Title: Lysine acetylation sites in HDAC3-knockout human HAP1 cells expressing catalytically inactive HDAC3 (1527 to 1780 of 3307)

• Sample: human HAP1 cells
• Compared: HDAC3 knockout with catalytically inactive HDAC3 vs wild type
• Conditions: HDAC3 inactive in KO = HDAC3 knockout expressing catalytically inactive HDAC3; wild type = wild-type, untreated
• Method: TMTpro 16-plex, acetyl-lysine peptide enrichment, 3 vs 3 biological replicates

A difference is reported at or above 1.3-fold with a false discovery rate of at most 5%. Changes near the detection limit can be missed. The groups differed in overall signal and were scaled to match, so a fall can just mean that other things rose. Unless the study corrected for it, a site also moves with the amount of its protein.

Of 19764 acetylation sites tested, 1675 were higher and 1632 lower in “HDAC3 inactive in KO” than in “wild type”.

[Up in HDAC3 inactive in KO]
MPHOSPH10 K618 [O00566]: 1.6×, 3/3 agree, q=0.02; MECP2 K449 [P51608]: 1.6×, 3/3 agree, q=0.03; DDX52 K276 [Q9Y2R4]: 1.6×, 3/3 agree, q=0.03; CAAP1 K176 [Q9H8G2]: 1.6×, 3/3 agree, q=0.01; CSRP2 K131 [Q16527]: 1.6×, 3/3 agree, q=0.05; TCOF1 K400 [Q13428]: 1.6×, 3/3 agree, q=0.02; HNRNPAB K330 [Q99729]: 1.6×, 3/3 agree, q=0.01; NOP58 K415 [Q9Y2X3]: 1.6×, 3/3 agree, q=0.02; WDR75 K237 [Q8IWA0]: 1.6×, 3/3 agree, q=0.02; ACSL4 K407 [O60488]: 1.6×, 2/2 agree, q=0.03; AGFG1 K12 [P52594]: 1.6×, 3/3 agree, q=0.02; CCT8 K539 [P50990]: 1.6×, 3/3 agree, q=0.02; ENY2 K5 [Q9NPA8]: 1.6×, 2/2 agree, q=0.03.
OGT K168 [O15294]: 1.6×, 3/3 agree, q=0.01; NOLC1 K415 [Q14978]: 1.6×, 3/3 agree, q=0.04; TRIM24 K240 [O15164]: 1.6×, 2/2 agree, q=0.03; SRRM2 K2602 [Q9UQ35]: 1.6×, 3/3 agree, q=0.01; RPF2 K199 [Q9H7B2]: 1.6×, 2/2 agree, q=0.04; TOP2A K1459 [P11388]: 1.6×, 3/3 agree, q=0.02; BAZ2A K799 [Q9UIF9]: 1.6×, 3/3 agree, q=0.01; PODXL K394 [O00592]: 1.6×, 2/2 agree, q=0.03; CENPF K1937 [P49454]: 1.6×, 2/2 agree, q=0.04; PPAN K442 [Q9NQ55]: 1.6×, 2/2 agree, q=0.03; URB1 K1799 [O60287]: 1.6×, 3/3 agree, q=0.01; SLC25A6 K49 [P12236]: 1.6×, 3/3 agree, q=0.02; PDIA3 K82 [P30101]: 1.6×, 3/3 agree, q=0.02.
ACSL4 K89 [O60488]: 1.6×, 3/3 agree, q=0.02; U2AF1 K13 [Q01081]: 1.6×, 3/3 agree, q=0.03; ZNF217 K613 [O75362]: 1.6×, 2/2 agree, q=0.03; ARID1A K1811 [O14497]: 1.6×, 3/3 agree, q=0.02; NPAT K546 [Q14207]: 1.6×, 3/3 agree, q=0.01; ZFHX3 K520 [Q15911]: 1.6×, 3/3 agree, q=0.02; MCM5 K396 [P33992]: 1.6×, 3/3 agree, q=0.02; CTTN K87 [Q14247]: 1.6×, 3/3 agree, q=0.02; TFE3 K178 [P19532]: 1.6×, 2/2 agree, q=0.03; RPL22 K10 [P35268]: 1.6×, 3/3 agree, q=0.02; QSER1 K1633 [Q2KHR3]: 1.6×, 3/3 agree, q=0.02; BRD4 K1250 [O60885]: 1.6×, 3/3 agree, q=0.03; ZNF768 K343 [Q9H5H4]: 1.6×, 2/2 agree, q=0.05.
PRDM2 K879 [Q13029]: 1.6×, 3/3 agree, q=0.01; GTPBP4 K111 [Q9BZE4]: 1.6×, 3/3 agree, q=0.01; MFAP1 K33 [P55081]: 1.6×, 2/2 agree, q=0.03; FAM186B K767 [Q8IYM0]: 1.6×, 2/2 agree, q=0.03; NSUN5 K144 [Q96P11]: 1.6×, 3/3 agree, q=0.02; EHMT1 K659 [Q9H9B1]: 1.6×, 2/2 agree, q=0.04; PDCD11 K1191 [Q14690]: 1.6×, 2/2 agree, q=0.03; SURF6 K73 [O75683]: 1.6×, 3/3 agree, q=0.02; TRIM24 K905 [O15164]: 1.6×, 3/3 agree, q=0.01; ZC3H13 K1593 [Q5T200]: 1.5×, 3/3 agree, q=0.01; GMPS K457 [P49915]: 1.5×, 3/3 agree, q=0.01; CEBPZ K551 [Q03701]: 1.5×, 2/2 agree, q=0.03; GNL3L K327 [Q9NVN8]: 1.5×, 3/3 agree, q=0.02.
THRAP3 K375 [Q9Y2W1]: 1.5×, 3/3 agree, q=0.03; PUM3 K129 [Q15397]: 1.5×, 3/3 agree, q=0.01; BRD4 K355 [O60885]: 1.5×, 3/3 agree, q=0.02; CTNNA1 K178 [P35221]: 1.5×, 3/3 agree, q=0.01; TCF20 K1281 [Q9UGU0]: 1.5×, 3/3 agree, q=0.02; RNF138 K81 [Q8WVD3]: 1.5×, 2/2 agree, q=0.03; CENPF K388 [P49454]: 1.5×, 2/2 agree, q=0.03; GAPVD1 K558 [Q14C86]: 1.5×, 2/2 agree, q=0.03; PPAN K435 [Q9NQ55]: 1.5×, 3/3 agree, q=0.02; NCSTN K591 [Q92542]: 1.5×, 2/2 agree, q=0.03; LUZP1 K95 [Q86V48]: 1.5×, 3/3 agree, q=0.01; PNISR K439 [Q8TF01]: 1.5×, 3/3 agree, q=0.02; HNRNPK K405 [P61978]: 1.5×, 3/3 agree, q=0.01.
THRAP3 K401 [Q9Y2W1]: 1.5×, 3/3 agree, q=0.04; RNPS1 K55 [Q15287]: 1.5×, 3/3 agree, q=0.02; POLR3A K13 [O14802]: 1.5×, 2/2 agree, q=0.04; MAD2L2 K190 [Q9UI95]: 1.5×, 3/3 agree, q=0.04; SNX1 K237 [Q13596]: 1.5×, 3/3 agree, q=0.01; MDC1 K487 [Q14676]: 1.5×, 3/3 agree, q=0.02; ACSL3 K220 [O95573]: 1.5×, 3/3 agree, q=0.02; NOLC1 K487 [Q14978]: 1.5×, 3/3 agree, q=0.02; CANX K547 [P27824]: 1.5×, 3/3 agree, q=0.02; PHF5A K73 [Q7RTV0]: 1.5×, 3/3 agree, q=0.02; DDX52 K576 [Q9Y2R4]: 1.5×, 3/3 agree, q=0.01; FTSJ3 K44 [Q8IY81]: 1.5×, 3/3 agree, q=0.02; NOL11 K583 [Q9H8H0]: 1.5×, 3/3 agree, q=0.01.
RRS1 K333 [Q15050]: 1.5×, 3/3 agree, q=0.05; KMT2D K3563 [O14686]: 1.5×, 3/3 agree, q=0.04; FLNC K2701 [Q14315]: 1.5×, 3/3 agree, q=0.02; PLPP1 K46 [O14494]: 1.5×, 3/3 agree, q=0.01; ACSL4 K354 [O60488]: 1.5×, 3/3 agree, q=0.01; UIMC1 K567 [Q96RL1]: 1.5×, 2/2 agree, q=0.04; BCHE K595 [P06276]: 1.5×, 3/3 agree, q=0.03; ZNF516 K723 [Q92618]: 1.5×, 2/2 agree, q=0.04; RAB11FIP1 K1278 [Q6WKZ4]: 1.5×, 3/3 agree, q=0.02; LRPPRC K453 [P42704]: 1.5×, 2/2 agree, q=0.04; NCL K294 [P19338]: 1.5×, 3/3 agree, q=0.04; RANBP2 K1371 [P49792]: 1.5×, 3/3 agree, q=0.02; THRAP3 K519 [Q9Y2W1]: 1.5×, 3/3 agree, q=0.02.
PUM1 K150 [Q14671]: 1.5×, 3/3 agree, q=0.04; SRCAP K3153 [Q6ZRS2]: 1.5×, 2/2 agree, q=0.05; PRDM16 K590 [Q9HAZ2]: 1.5×, 2/2 agree, q=0.04; TPX2 K362 [Q9ULW0]: 1.5×, 3/3 agree, q=0.01; PPAN K113 [Q9NQ55]: 1.5×, 2/2 agree, q=0.03; MYH10 K1532 [P35580]: 1.5×, 3/3 agree, q=0.02; SMARCA4 K301 [P51532]: 1.5×, 3/3 agree, q=0.03; UTP15 K174 [Q8TED0]: 1.5×, 3/3 agree, q=0.01; NOP58 K21 [Q9Y2X3]: 1.5×, 3/3 agree, q=0.01; KIF20B K847 [Q96Q89]: 1.5×, 3/3 agree, q=0.01; NCL K79 [P19338]: 1.5×, 3/3 agree, q=0.02; SNRPC K3 [P09234]: 1.5×, 2/2 agree, q=0.03; MRPS30 K305 [Q9NP92]: 1.5×, 3/3 agree, q=0.01.
GLYR1 K237 [Q49A26]: 1.5×, 3/3 agree, q=0.03; RAI1 K187 [Q7Z5J4]: 1.5×, 2/2 agree, q=0.04; MAGED1 K182 [Q9Y5V3]: 1.5×, 3/3 agree, q=0.03; CBLL1 K139 [Q75N03]: 1.5×, 2/2 agree, q=0.04; WDR3 K330 [Q9UNX4]: 1.5×, 3/3 agree, q=0.01; CERS1 K87 [P27544]: 1.5×, 3/3 agree, q=0.03; CANX K382 [P27824]: 1.5×, 3/3 agree, q=0.03; FLOT2 K305 [Q14254]: 1.5×, 3/3 agree, q=0.02; RRP1 K347 [P56182]: 1.5×, 3/3 agree, q=0.02; P4HA2 K511 [O15460]: 1.5×, 3/3 agree, q=0.01; CANX K458 [P27824]: 1.5×, 3/3 agree, q=0.02; TOP2A K1283 [P11388]: 1.5×, 3/3 agree, q=0.03; MPHOSPH10 K197 [O00566]: 1.5×, 2/2 agree, q=0.04.
NPAT K1108 [Q14207]: 1.5×, 2/2 agree, q=0.03; SMARCC1 K846 [Q92922]: 1.5×, 2/2 agree, q=0.04; NIPBL K775 [Q6KC79]: 1.5×, 3/3 agree, q=0.04; NOP58 K37 [Q9Y2X3]: 1.5×, 3/3 agree, q=0.02; MACF1 K1338 [Q9UPN3-2]: 1.5×, 3/3 agree, q=0.01; UTP20 K1970 [O75691]: 1.5×, 2/2 agree, q=0.03; DHCR24 K496 [Q15392]: 1.5×, 3/3 agree, q=0.02; FNDC3B K440 [Q53EP0]: 1.5×, 2/2 agree, q=0.05; SRRM2 K1186 [Q9UQ35]: 1.5×, 3/3 agree, q=0.02; ZNF248 K462 [Q8NDW4]: 1.5×, 2/2 agree, q=0.05.

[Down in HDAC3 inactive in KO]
ALX4 K42 [Q9H161]: 1.5×, 3/3 agree, q=0.04; SYAP1 K118 [Q96A49]: 1.5×, 3/3 agree, q=0.02; YWHAQ K68 [P27348]: 1.5×, 3/3 agree, q=0.02; TLN1 K254 [Q9Y490]: 1.5×, 3/3 agree, q=0.01; ALDH1B1 K506 [P30837]: 1.5×, 2/2 agree, q=0.04; MAT2A K234 [P31153]: 1.5×, 3/3 agree, q=0.01; WDR82 K201 [Q6UXN9]: 1.5×, 3/3 agree, q=0.02; TUBA1C K394 [Q9BQE3]: 1.5×, 3/3 agree, q=0.02; DBI K63 [P07108]: 1.5×, 2/2 agree, q=0.04; SMC2 K455 [O95347]: 1.5×, 2/2 agree, q=0.04; CCT2 K204 [P78371]: 1.5×, 3/3 agree, q=0.04; STAT3 K244 [P40763]: 1.5×, 2/2 agree, q=0.03; NHLRC2 K498 [Q8NBF2]: 1.5×, 2/2 agree, q=0.03; PTBP2 K486 [Q9UKA9]: 1.5×, 2/2 agree, q=0.04; NAA15 K24 [Q9BXJ9]: 1.5×, 2/2 agree, q=0.03.
CSTB K30 [P04080]: 1.5×, 3/3 agree, q=0.02; VDAC3 K224 [Q9Y277]: 1.5×, 3/3 agree, q=0.03; CTTN K272 [Q14247]: 1.5×, 3/3 agree, q=0.03; PDCD5 K66 [O14737]: 1.5×, 3/3 agree, q=0.03; PDCL3 K145 [Q9H2J4]: 1.5×, 3/3 agree, q=0.02; HIRIP3 K476 [Q9BW71]: 1.5×, 3/3 agree, q=0.02; ETF1 K342 [P62495]: 1.5×, 3/3 agree, q=0.02; PGD K294 [P52209]: 1.5×, 3/3 agree, q=0.02; DCTN1 K683 [Q14203]: 1.5×, 3/3 agree, q=0.02; SDHB K55 [P21912]: 1.5×, 3/3 agree, q=0.02; MOV10 K714 [Q9HCE1]: 1.5×, 3/3 agree, q=0.02; HEBP1 K40 [Q9NRV9]: 1.5×, 3/3 agree, q=0.02; TRIM25 K349 [Q14258]: 1.5×, 3/3 agree, q=0.01; HAUS5 K411 [O94927]: 1.5×, 3/3 agree, q=0.02; VCL K1024 [P18206]: 1.5×, 3/3 agree, q=0.04.
FH K221 [P07954]: 1.5×, 3/3 agree, q=0.04; CCT5 K35 [P48643]: 1.5×, 3/3 agree, q=0.04; PPIA K131 [P62937]: 1.5×, 3/3 agree, q=0.02; TALDO1 K225 [P37837]: 1.5×, 3/3 agree, q=0.04; TRIP13 K195 [Q15645]: 1.5×, 3/3 agree, q=0.03; NT5DC3 K355 [Q86UY8]: 1.5×, 2/2 agree, q=0.05; THOC2 K1546 [Q8NI27]: 1.5×, 2/2 agree, q=0.04; DYNC1LI2 K285 [O43237]: 1.5×, 2/2 agree, q=0.03; ZC3HAV1L K203 [Q96H79]: 1.5×, 3/3 agree, q=0.02; PLA2G4A K746 [P47712]: 1.5×, 2/2 agree, q=0.04; UBE2L3 K131 [P68036]: 1.5×, 3/3 agree, q=0.02; EEF1A1 K62 [P68104]: 1.5×, 3/3 agree, q=0.02; DNAJA1 K214 [P31689]: 1.5×, 3/3 agree, q=0.02; LAMP2 K59 [P13473]: 1.5×, 3/3 agree, q=0.02; TP53RK K60 [Q96S44]: 1.5×, 2/2 agree, q=0.05.
NCAPG K1001 [Q9BPX3]: 1.5×, 2/2 agree, q=0.03; TXNRD2 K172 [Q9NNW7]: 1.5×, 2/2 agree, q=0.04; TMEM70 K215 [Q9BUB7]: 1.5×, 2/2 agree, q=0.03; RGS10 K154 [O43665]: 1.5×, 2/2 agree, q=0.05; RABL6 K104 [Q3YEC7]: 1.5×, 3/3 agree, q=0.02; ACLY K540 [P53396]: 1.5×, 3/3 agree, q=0.02; FKBP4 K387 [Q02790]: 1.5×, 3/3 agree, q=0.02; CLPX K89 [O76031]: 1.5×, 2/2 agree, q=0.05; FAM111B K207 [Q6SJ93]: 1.5×, 2/2 agree, q=0.04; HK2 K488 [P52789]: 1.5×, 3/3 agree, q=0.05; GGH K49 [Q92820]: 1.5×, 3/3 agree, q=0.02; SMC2 K320 [O95347]: 1.5×, 3/3 agree, q=0.02; EIF2A K535 [Q9BY44]: 1.5×, 3/3 agree, q=0.02; CCT7 K77 [Q99832]: 1.5×, 3/3 agree, q=0.03; ENDOG K214 [Q14249]: 1.5×, 3/3 agree, q=0.01.
SNCA K58 [P37840]: 1.5×, 3/3 agree, q=0.02; CEP78 K468 [Q5JTW2]: 1.5×, 3/3 agree, q=0.02; SRP54 K120 [P61011]: 1.5×, 3/3 agree, q=0.02; PGM3 K350 [O95394]: 1.5×, 3/3 agree, q=0.02; TRPS1 K693 [Q9UHF7]: 1.5×, 3/3 agree, q=0.03; TCEAL1 K94 [Q15170]: 1.5×, 2/2 agree, q=0.04; RABL6 K221 [Q3YEC7]: 1.5×, 3/3 agree, q=0.02; LIMA1 K189 [Q9UHB6]: 1.5×, 2/2 agree, q=0.03; UGP2 K431 [Q16851]: 1.5×, 3/3 agree, q=0.03; RRM1 K149 [P23921]: 1.5×, 2/2 agree, q=0.04; SBDS K33 [Q9Y3A5]: 1.5×, 3/3 agree, q=0.04; BTF3 K54 [P20290]: 1.5×, 3/3 agree, q=0.03; DCPS K60 [Q96C86]: 1.5×, 2/2 agree, q=0.03; THOP1 K421 [P52888]: 1.5×, 3/3 agree, q=0.01; HSPA1A K108 [P0DMV8]: 1.5×, 3/3 agree, q=0.02.
THOC5 K151 [Q13769]: 1.5×, 3/3 agree, q=0.03; H4C1 K32 [P62805]: 1.5×, 3/3 agree, q=0.05; BANF1 K32 [O75531]: 1.5×, 3/3 agree, q=0.03; DCTN2 K295 [Q13561]: 1.5×, 2/2 agree, q=0.03; SPTAN1 K1759 [Q13813]: 1.5×, 3/3 agree, q=0.02; PGK1 K6 [P00558]: 1.5×, 3/3 agree, q=0.02; HMGB1 K65 [P09429]: 1.5×, 3/3 agree, q=0.02; MAP2K2 K187 [P36507]: 1.5×, 2/2 agree, q=0.04; ADI1 K80 [Q9BV57]: 1.5×, 3/3 agree, q=0.02; IPO7 K1013 [O95373]: 1.5×, 3/3 agree, q=0.03; PDE8A K102 [O60658]: 1.5×, 2/2 agree, q=0.05; RB1 K65 [P06400]: 1.5×, 3/3 agree, q=0.02; OTUB1 K71 [Q96FW1]: 1.5×, 3/3 agree, q=0.03; PDLIM1 K294 [O00151]: 1.5×, 3/3 agree, q=0.02; NIBAN2 K83 [Q96TA1]: 1.5×, 3/3 agree, q=0.02.
OSBP K608 [P22059]: 1.5×, 2/2 agree, q=0.05; RETSAT K337 [Q6NUM9]: 1.5×, 3/3 agree, q=0.02; SSB K285 [P05455]: 1.5×, 2/2 agree, q=0.03; TFRC K514 [P02786]: 1.5×, 3/3 agree, q=0.01; GPI K252 [P06744]: 1.5×, 3/3 agree, q=0.02; RB1 K720 [P06400]: 1.5×, 3/3 agree, q=0.02; TOMM40 K175 [O96008]: 1.5×, 3/3 agree, q=0.02; UCHL1 K71 [P09936]: 1.5×, 2/2 agree, q=0.04; SHMT1 K416 [P34896]: 1.5×, 3/3 agree, q=0.02; KNTC1 K1092 [P50748]: 1.5×, 3/3 agree, q=0.03; ALDOA K208 [P04075]: 1.5×, 3/3 agree, q=0.04; NAA50 K17 [Q9GZZ1]: 1.5×, 3/3 agree, q=0.03; DSP K821 [P15924]: 1.5×, 2/2 agree, q=0.04; TXN K85 [P10599]: 1.5×, 3/3 agree, q=0.02; EPRS1 K1484 [P07814]: 1.5×, 3/3 agree, q=0.03.
YWHAE K78 [P62258]: 1.5×, 3/3 agree, q=0.03; GART K852 [P22102]: 1.5×, 2/2 agree, q=0.04; DSP K1323 [P15924]: 1.5×, 3/3 agree, q=0.02; SPTAN1 K81 [Q13813]: 1.5×, 2/2 agree, q=0.04; FKBP7 K70 [Q9Y680]: 1.5×, 3/3 agree, q=0.02; ALDOA K322 [P04075]: 1.5×, 3/3 agree, q=0.02; ACADVL K372 [P49748]: 1.5×, 3/3 agree, q=0.02; PTGR3 K214 [Q8N4Q0]: 1.5×, 3/3 agree, q=0.02; PSMA7 K241 [O14818]: 1.5×, 2/2 agree, q=0.05; PPIA K125 [P62937]: 1.5×, 3/3 agree, q=0.02; SNCA K21 [P37840]: 1.5×, 3/3 agree, q=0.03; PFKP K700 [Q01813]: 1.5×, 3/3 agree, q=0.01; GTF2I K192 [P78347]: 1.5×, 3/3 agree, q=0.02; NCAPD2 K962 [Q15021]: 1.5×, 2/2 agree, q=0.04; PITPNB K60 [P48739]: 1.5×, 3/3 agree, q=0.02.
PPA1 K25 [Q15181]: 1.5×, 3/3 agree, q=0.01; CSDE1 K302 [O75534]: 1.5×, 3/3 agree, q=0.03; QARS1 K628 [P47897]: 1.5×, 3/3 agree, q=0.02; EIF4B K386 [P23588]: 1.5×, 2/2 agree, q=0.04; CAND1 K1156 [Q86VP6]: 1.5×, 3/3 agree, q=0.03; MACROD1 K206 [Q9BQ69]: 1.5×, 3/3 agree, q=0.03; CASP3 K82 [P42574]: 1.5×, 2/2 agree, q=0.04.